== PBANKA_1303700 (vesicle-associated membrane protein, putative), Plasmodium berghei ==

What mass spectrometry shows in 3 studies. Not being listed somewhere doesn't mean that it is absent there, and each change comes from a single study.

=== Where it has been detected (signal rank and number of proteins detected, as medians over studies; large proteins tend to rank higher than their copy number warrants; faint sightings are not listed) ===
  schizonts: no. 45 of 1800 (1 study)
  zygotes: no. 490 of 1200 (1 study)
  salivary gland (Anopheles gambiae with Plasmodium berghei): no. 2100 of 3000 (1 study)